Homo sapiens TIMM8B (Mitochondrial import inner membrane translocase subunit Tim8 B) (entries 1 to 297 of 595)

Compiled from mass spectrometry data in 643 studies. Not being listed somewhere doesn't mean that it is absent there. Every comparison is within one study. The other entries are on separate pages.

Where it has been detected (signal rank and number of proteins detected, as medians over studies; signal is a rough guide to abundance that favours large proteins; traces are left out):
pluripotent stem cells: no. 750 of 5600 (1 study)
mobilized peripheral blood CD34+ cells: no. 920 of 8300 (1 study)
leukemic stem/progenitor cells: no. 930 of 7800 (1 study)
stem cell-derived islets: no. 720 of 4700 (1 study)
HL-60 cells: no. 810 of 5400 (3 studies, 780 to 1900)
MelJuSo cells: no. 960 of 6700 (1 study)
Mast97 cells: no. 1100 of 8700 (1 study)
HEK293 Flp-In cells: no. 1100 of 8400 (1 study)
MAST109 cells: no. 1300 of 8700 (1 study)
EBC-1 cells: no. 1000 of 5000 (2 studies, 720 to 1300)
KCNR cells: no. 1300 of 8700 (1 study)
SK-BR-3 cells: no. 1100 of 5600 (3 studies, 490 to 2400)
Flp-In 293 cells: no. 1300 of 7700 (1 study)
colon goblet cells: no. 1300 of 6800 (1 study)
LUHMES cells: no. 1100 of 4700 (2 studies)
colon organoids: no. 1400 of 7500 (1 study)
A2780 cells: no. 1400 of 7600 (2 studies)
Huh7 xenograft tumor (Homo sapiens with Mus musculus): no. 1100 of 4400 (1 study)
KG-1a cells: no. 1300 of 6000 (1 study)
induced pluripotent stem cells: no. 1500 of 7200 (15 studies, middle half 1100 to 2400)
JeKo-1 cells: no. 1300 of 5500 (1 study)
SK-N-BE(2)-C cells: no. 1200 of 4700 (1 study)
iPSC-derived macrophages: no. 1400 of 6400 (2 studies, 1100 to 1800)
lymphoma cell lines: no. 1700 of 9100 (1 study)
MM.1S cells: no. 1400 of 5600 (8 studies, middle half 860 to 1500)
SKM-1 cells: no. 1400 of 6000 (1 study)
HEK293T cells: no. 1400 of 5700 (29 studies, middle half 1200 to 2000)
OVCAR-3 cells: no. 1800 of 8700 (2 studies, 1300 to 2300)
HEK293 cells: no. 1500 of 6000 (38 studies, middle half 1100 to 2800)
jejunal enteroids: no. 1600 of 6700 (1 study)
Mono-Mac-6 cells: no. 1500 of 6000 (1 study)
U1 cells (Homo sapiens with Human immunodeficiency virus 1): no. 1600 of 6400 (1 study)
RH36 cells: no. 1300 of 4300 (1 study)
LNCaP AI cells: no. 1600 of 6700 (1 study)
H9 embryonic stem cells: no. 1300 of 4600 (1 study)
Huh-7 Lunet cells: no. 1000 of 2700 (1 study)
UM-UC-3 cells: no. 1400 of 5200 (1 study)
interventricular septum: no. 1500 of 5400 (1 study)
OV231 cells: no. 1800 of 7200 (1 study)
SK-OV-3 cells: no. 1000 of 2400 (2 studies, 350 to 1700)
HEL cells: no. 1600 of 5500 (1 study)
PLB-985 cells: no. 1600 of 5900 (1 study)
MM6 cells: no. 1600 of 5900 (1 study)
hESC-derived organoids: no. 1800 of 7200 (1 study)
PC-3 cells: no. 1800 of 7500 (5 studies, 1000 to 2400)
SIG-M5 cells: no. 1600 of 5800 (1 study)
MOLM-13 cells: no. 1900 of 7600 (2 studies)
MV4-11 cells: no. 1700 of 6300 (6 studies, 1300 to 3500)
OPM-2 cells: no. 2000 of 8100 (1 study)
PL-21 cells: no. 1700 of 5700 (1 study)
OMM2.5 cells: no. 1300 of 3400 (1 study)
amniotic fluid cells: no. 1200 of 2700 (1 study)
RD cells: no. 2000 of 7700 (2 studies, 1300 to 2700)
EOL-1 cells: no. 1700 of 5900 (1 study)
neural progenitor cells: no. 1900 of 7300 (3 studies, 1700 to 2400)
HMC3 cells: no. 2000 of 8100 (2 studies, 1300 to 2800)
H1975 cells: no. 1300 of 3000 (1 study)
SH-SY5Y cells: no. 2000 of 7500 (9 studies, middle half 1600 to 2500)
embryonic stem cells: no. 2100 of 8100 (4 studies, 810 to 3700)
left ventricle: no. 1700 of 5600 (4 studies, 1500 to 3900)
LNCaP cells: no. 1800 of 6100 (6 studies, 690 to 3800)
lung adenocarcinoma cells: no. 2000 of 7100 (2 studies, 880 to 3100)
OCI-AML5 cells: no. 1800 of 5900 (1 study)
HCC1937 cells: no. 1500 of 4100 (1 study)
H441 cells: no. 1700 of 5500 (2 studies, 1000 to 2500)
Panc-1 cells: no. 1900 of 6600 (5 studies, 1100 to 4300)
SCaBER cells: no. 1800 of 5400 (1 study)
primary hepatocytes: no. 1000 of 1700 (1 study)
SF188 cells: no. 1300 of 2800 (1 study)
QBI-293 cells: no. 2000 of 7000 (1 study)
T47D cells: no. 1500 of 3800 (3 studies, 670 to 2000)
HSC-6 cells: no. 1400 of 3200 (1 study)
SUP-T1 cells: no. 1400 of 3100 (1 study)
Jurkat cells: no. 2000 of 6500 (10 studies, middle half 1700 to 2600)
NCI-H23 cells: no. 1900 of 5400 (2 studies, 1500 to 2200)
OCI-AML2 cells: no. 1800 of 5200 (2 studies, 1500 to 2100)
SK-N-BE(2) cells: no. 2000 of 6600 (2 studies, 1100 to 3000)
H460 cells: no. 1700 of 4800 (2 studies, 1400 to 2100)
PANC-1 and stellate cell co-culture: no. 1200 of 2200 (1 study)
left ventricle myocardium: no. 1400 of 2800 (1 study)
U937 cells: no. 1900 of 5400 (6 studies, 1300 to 2600)
skin organoid epidermis: no. 2200 of 7100 (1 study)
gastric cancer cell lines: no. 2200 of 7500 (1 study)
RKO cells: no. 2000 of 5900 (5 studies, 950 to 3100)
HepaRG cells: no. 1300 of 2200 (3 studies, 1200 to 1500)
THP-1 cells: no. 1800 of 4600 (10 studies, middle half 1400 to 2500)
HAP1 cells: no. 2300 of 7100 (8 studies, middle half 1200 to 3200)
melanoma tumor: no. 1400 of 2700 (1 study)
DAOY cells: no. 2300 of 7000 (1 study)
HEL92.1.7 cells: no. 2100 of 5800 (1 study)
P12-ICHIKAWA cells: no. 1600 of 3300 (1 study)
KG-1 cells: no. 2100 of 6000 (1 study)
143B cells: no. 1800 of 4500 (1 study)
iPSC-derived neurons: no. 2100 of 5600 (2 studies, 1100 to 3000)
Ewing sarcoma cells: no. 2400 of 7300 (1 study)
NB4 cells: no. 2200 of 6000 (1 study)
Merkel cell carcinoma xenograft tumor (Homo sapiens with Mus musculus): no. 2900 of 11000 (1 study)
VL-17A cells: no. 2200 of 6100 (1 study)
NB1 cells: no. 2600 of 8300 (2 studies, 1500 to 3700)
breast cell lines: no. 1400 of 2300 (1 study)
CD4+ CAR-T cells: no. 2100 of 5100 (1 study)
MDA-MB-231-LM2 cells: no. 2200 of 5600 (1 study)
CCRF-CEM cells: no. 1700 of 3600 (1 study)
heart left ventricle: no. 2200 of 5600 (2 studies, 1500 to 2900)
SK-N-SH cells: no. 1700 of 3300 (1 study)
bile duct: no. 2000 of 4600 (1 study)
brown adipocytes: no. 1600 of 3100 (1 study)
myospheres: no. 1400 of 2500 (1 study)
jejunal mucosa: no. 2300 of 6400 (1 study)
K562 cells: no. 2200 of 5800 (16 studies, middle half 1300 to 3100)
EA.hy926 cells: no. 2600 of 7900 (2 studies, 2200 to 3100)
Kasumi-1 cells: no. 2000 of 4500 (3 studies, 1300 to 2500)
ME-1 cells: no. 2200 of 5800 (1 study)
OCI-AML3 cells: no. 2100 of 5200 (2 studies, 2000 to 2300)
LS180 cells: no. 3100 of 11000 (1 study)
RPE-1 cells: no. 2000 of 4600 (1 study)
A549-ACE2 cells: no. 2200 of 5400 (2 studies, 1200 to 3200)
A431 cells: no. 2700 of 7900 (3 studies, 900 to 5400)
colorectal tumor: no. 2700 of 8000 (2 studies, 2400 to 3100)
WM239A cells: no. 2600 of 7200 (1 study)
iPSC-derived midbrain dopaminergic neurons: no. 2500 of 6800 (2 studies, 1900 to 3100)
colorectal adenoma: no. 2200 of 5200 (2 studies, 1900 to 2400)
HEK293A cells: no. 2000 of 4400 (1 study)
U251 cells: no. 2300 of 5400 (3 studies, 1500 to 2400)
H1299 cells: no. 2400 of 5900 (2 studies, 1600 to 3100)
SW480 cells: no. 2600 of 7200 (4 studies, 1100 to 4400)
C1R cells: no. 1500 of 2200 (1 study)
Burkitt lymphoma tumor: no. 2200 of 4900 (1 study)
1BR3-hTERT cells: no. 2700 of 7400 (1 study)
SD-1 cells: no. 2300 of 5700 (1 study)
iPS cells: no. 1900 of 3800 (4 studies, 1700 to 2200)
tumor pericytes: no. 2300 of 5600 (1 study)
prostate cancer cells: no. 2600 of 7100 (3 studies, 250 to 3900)
HCT116 cells: no. 2400 of 6000 (17 studies, middle half 2100 to 3500)
pelvis bone marrow: no. 2300 of 5500 (1 study)
MCF7 and T47D cells: no. 2700 of 7400 (1 study)
skeletal muscle: no. 1800 of 3400 (2 studies, 1700 to 2000)
MD55A3 cells: no. 2700 of 7700 (1 study)
EGI-1 cells: no. 2400 of 5800 (1 study)
N/TERT-1 keratinocytes: no. 2600 of 6900 (1 study)
ECRF24 cells: no. 1800 of 3300 (1 study)
Ramos cells: no. 2400 of 5500 (2 studies, 1900 to 2800)
ALL-SIL cells: no. 1800 of 3300 (1 study)
hepatocytes: no. 2000 of 4100 (5 studies, 1100 to 2300)
PEO1 cells: no. 2500 of 6300 (1 study)
SiHa cells (Homo sapiens with Human papillomavirus type 16): no. 2000 of 3900 (1 study)
stem cell-derived cerebral organoids: no. 2400 of 5600 (1 study)
CD4+ T cells: no. 2800 of 7700 (2 studies, 2700 to 2900)
colorectal cancer organoids: no. 2500 of 6300 (2 studies, 1500 to 3600)
GSC456 glioblastoma stem cells: no. 2700 of 7000 (1 study)
ChiPS4 cells: no. 2000 of 3900 (1 study)
C3A cells: no. 1900 of 3400 (1 study)
left atrium: no. 2300 of 5300 (1 study)
cultured cancer cells: no. 2900 of 8300 (1 study)
melanoma cells: no. 2500 of 6100 (2 studies, 2400 to 2700)
KARPAS-45 cells: no. 1900 of 3400 (1 study)
iPSC-derived cardiomyocytes: no. 2600 of 6200 (5 studies, 1700 to 4000)
NT2-D1 cells: no. 2300 of 4800 (1 study)
SK-N-SH cells (Homo sapiens with Severe acute respiratory syndrome coronavirus 2): no. 2200 of 4600 (1 study)
A549-ACE2 cells (Homo sapiens with Severe acute respiratory syndrome coronavirus 2): no. 2400 of 5400 (2 studies, 1300 to 3500)
vertebra bone marrow: no. 2400 of 5400 (1 study)
adipocytes: no. 2000 of 3700 (2 studies, 1800 to 2200)
HT-1080 cells: no. 2700 of 6600 (2 studies, 1700 to 3700)
RS4;11 cells: no. 2500 of 5800 (1 study)
blastocyst: no. 2500 of 5800 (1 study)
luminal progenitor cells: no. 2600 of 5800 (1 study)
iPSC-derived microglia: no. 2700 of 6500 (1 study)
coronary artery endothelial cells: no. 2300 of 4800 (2 studies, 1500 to 3200)
liver: no. 2300 of 4800 (9 studies, middle half 2000 to 2600)
A375 cells: no. 2600 of 6200 (6 studies, 2200 to 4200)
CD8+ CAR-T cells: no. 2700 of 6400 (1 study)
KMS-34 cells: no. 2300 of 4700 (1 study)
SUIT-2 cells: no. 1700 of 2500 (1 study)
pancreatic cancer cells: no. 2700 of 6300 (1 study)
MOLT-16 cells: no. 2000 of 3400 (1 study)
DLD-1 cells: no. 2100 of 3800 (5 studies, 1500 to 2400)
MCF10A cells: no. 2800 of 6800 (4 studies, 2300 to 3600)
HSMM-C3 cells: no. 2200 of 4100 (1 study)
heart: no. 1800 of 2800 (3 studies, 1000 to 1900)
HepG2 cells: no. 3000 of 7500 (12 studies, middle half 2700 to 3700)
keratinocytes: no. 2200 of 4000 (3 studies, 2000 to 2700)
AMO-1 cells: no. 1800 of 2600 (1 study)
A549 cells (Homo sapiens with Influenza A virus): no. 3200 of 8800 (2 studies, 2000 to 4500)
hepatocyte spheroids: no. 2000 of 3400 (2 studies, 1900 to 2100)
GAMG cells: no. 3000 of 7400 (1 study)
brain microvascular endothelial cells: no. 2400 of 4900 (5 studies, 1900 to 3100)
MDA-MB-231 cells: no. 2500 of 5200 (16 studies, middle half 1800 to 3300)
ABC-1 cells: no. 2000 of 3300 (1 study)
CuFi-5 cells: no. 2100 of 3700 (1 study)
H1944 cells: no. 1800 of 2700 (1 study)
HPNE cells: no. 2400 of 4900 (1 study)
ML-2 cells: no. 2700 of 5800 (1 study)
PEER cells: no. 2000 of 3400 (1 study)
HUVEC: no. 3300 of 8500 (3 studies, 2500 to 3900)
endothelial colony forming cells: no. 3200 of 8300 (1 study)
induced hepatocytes: no. 2700 of 5900 (1 study)
endometrium: no. 2200 of 4000 (1 study)
THP-1 macrophages: no. 2500 of 4900 (5 studies, 820 to 3000)
aortic endothelial cells: no. 3300 of 8600 (1 study)
RERF-LC-KJ cells: no. 2100 of 3300 (1 study)
transplanted colon organoids: no. 2500 of 4700 (1 study)
H4 cells: no. 2600 of 5100 (1 study)
OCI-Ly1 cells: no. 3300 of 7900 (1 study)
MFM223 and MDA-MB-231 cells: no. 3100 of 6900 (1 study)
HD-MB03 cells: no. 2400 of 4300 (2 studies, 2300 to 2500)
OV81.2 cells: no. 3100 of 7200 (1 study)
peripheral blood AML blasts: no. 2800 of 5500 (1 study)
RCC4 cells: no. 3000 of 6300 (1 study)
SK-N-SH cells (Homo sapiens with Japanese encephalitis virus): no. 2100 of 3200 (1 study)
MEG-01 cells: no. 3200 of 7300 (2 studies, 2000 to 4400)
monocyte-derived macrophages: no. 2800 of 5800 (5 studies, 1600 to 3900)
MDA-MB-415 cells: no. 2400 of 4000 (1 study)
HaCaT cells: no. 3400 of 8400 (3 studies, 2500 to 3500)
HGEK-16 gingival keratinocytes: no. 2100 of 3100 (1 study)
SNU-C5 cells (Homo sapiens with Escherichia coli): no. 3600 of 9100 (1 study)
MIA PaCa-2 cells: no. 2800 of 5600 (6 studies, 2500 to 4700)
LS174T cells: no. 2200 of 3500 (1 study)
SET-2 cells: no. 2900 of 5900 (1 study)
SK-N-SH cells (Homo sapiens with West Nile virus): no. 2100 of 3200 (1 study)
Huh7 cells: no. 3300 of 7400 (9 studies, middle half 1800 to 4600)
LP-1 cells: no. 3400 of 8100 (1 study)
iPSC-derived cardiac cells: no. 3200 of 6800 (1 study)
BT-474 cells: no. 3000 of 6100 (3 studies, 2400 to 3400)
U-87 MG cells: no. 3400 of 7900 (2 studies, 3100 to 3700)
cardiac endothelial cells: no. 3500 of 8400 (1 study)
right atrium: no. 2800 of 5200 (2 studies, 2300 to 3200)
vertebra: no. 2900 of 5700 (1 study)
T24 cells: no. 3000 of 6100 (2 studies, 1400 to 4600)
kidney endothelial cells: no. 3600 of 8500 (1 study)
SNU-C5 cells: no. 3400 of 8000 (1 study)
RPMI-8226 cells: no. 2700 of 4900 (3 studies, 840 to 2700)
SUM159PT cells: no. 3000 of 6000 (4 studies, 1300 to 3800)
lung endothelial cells: no. 3600 of 8500 (1 study)
cholangiocytes: no. 3400 of 7500 (1 study)
skin: no. 2600 of 4400 (2 studies, 1900 to 3300)
head and neck squamous cell carcinoma tumor: no. 3700 of 9200 (1 study)
ovarian clear cell carcinoma cells: no. 3000 of 6100 (1 study)
epidermis of skin equivalent: no. 2400 of 3700 (1 study)
mesenchymal stem cells: no. 3300 of 7200 (2 studies, 2900 to 3800)
germinal vesicle oocytes: no. 3000 of 6000 (1 study)
NCI-H1975 cells: no. 3500 of 7900 (1 study)
cultured adipocytes: no. 3100 of 6000 (1 study)
iPSC-derived neuronal cells: no. 3500 of 7600 (1 study)
brain endothelial cells: no. 3700 of 8500 (1 study)
acute myeloid leukemia cells: no. 2600 of 4300 (1 study)
skull: no. 2800 of 5100 (1 study)
activated CD4+ T cells: no. 2300 of 3400 (1 study)
differentiated neural progenitor cells: no. 3100 of 5900 (1 study)
bone marrow plasma cells: no. 2800 of 4900 (2 studies, 1900 to 3700)
LOUCY cells: no. 2400 of 3600 (1 study)
T-ALL cells: no. 3500 of 7500 (1 study)
Caki-1 cells: no. 2300 of 3400 (1 study)
low-grade serous ovarian carcinoma cell lines: no. 3000 of 5500 (1 study)
jejunal enterocytes: no. 3200 of 6200 (1 study)
BeWo b30 cells: no. 2600 of 4000 (1 study)
liver sinusoidal endothelial cells: no. 3300 of 6800 (1 study)
naive pluripotent stem cells: no. 2700 of 4300 (1 study)
Hep3B2.1-7 cells: no. 3300 of 6600 (1 study)
A549 cells (Homo sapiens with Human adenovirus C serotype 5): no. 3000 of 5600 (1 study)
MDA-MB-468 cells: no. 3700 of 8200 (2 studies, 2500 to 4900)
UT-7 cells: no. 3100 of 5900 (1 study)
umbilical vein endothelial cells: no. 3100 of 5900 (3 studies, 2800 to 3400)
liver endothelial cells: no. 3800 of 8400 (1 study)
kidney cortex: no. 3200 of 6200 (1 study)
BJ-5ta cells: no. 3300 of 6400 (1 study)
CD34+ hematopoietic stem/progenitor cells: no. 3500 of 7000 (1 study)
HPAF-II cells: no. 2900 of 4900 (1 study)
ovarian tumor: no. 3800 of 8100 (2 studies, 3600 to 3900)
peripheral blood mononuclear cells: no. 3400 of 6600 (1 study)
THP-1 cells (Homo sapiens with Semliki Forest virus): no. 3000 of 4900 (1 study)
A549 cells: no. 3600 of 7300 (11 studies, middle half 2300 to 3900)
iPSC-derived astrocytes: no. 3100 of 5200 (1 study)
embryoid bodies: no. 3600 of 7200 (1 study)
SK-N-BE(2) cells (Homo sapiens with Human alphaherpesvirus 3): no. 3200 of 5600 (1 study)
Caco-2 cells (Homo sapiens with Severe acute respiratory syndrome coronavirus 2): no. 3000 of 4900 (3 studies, 2400 to 4700)
U2OS cells: no. 3500 of 6700 (8 studies, middle half 2800 to 3900)
dermal microvascular endothelial cells: no. 3500 of 6700 (2 studies, 3100 to 4000)
skin-derived mast cells: no. 2800 of 4100 (1 study)
blood outgrowth endothelial cells: no. 4000 of 8300 (1 study)
rectal cancer: no. 2700 of 4000 (1 study)
proximal tubular epithelial cells: no. 3500 of 6400 (1 study)
SK-MEL-147 cells: no. 3900 of 8000 (1 study)
A673 cells: no. 3500 of 6300 (1 study)
SNU-423 cells: no. 3600 of 6600 (1 study)
DKFZ-BT40 cells: no. 3300 of 5600 (1 study)
fibroblasts: no. 3700 of 7200 (2 studies, 2900 to 4600)
lung microvascular endothelial cells: no. 3000 of 4600 (1 study)
SW1463 cells: no. 4100 of 8600 (1 study)
KBM-7 cells: no. 3900 of 7500 (1 study)
Hs 578T cells: no. 3400 of 5800 (1 study)
MOLT-4 cells: no. 3300 of 5600 (2 studies, 3100 to 3500)
A375R cells: no. 3400 of 5600 (1 study)
HaCaT cells (Homo sapiens with Human alphaherpesvirus 1): no. 3400 of 5800 (1 study)
organotypic epidermis: no. 3700 of 6700 (1 study)
cardiac organoids: no. 3300 of 5200 (2 studies, 2300 to 4200)
medulloblastoma: no. 3900 of 7700 (2 studies, 3700 to 4200)
pancreatic tumor: no. 4100 of 8200 (2 studies, 3600 to 4600)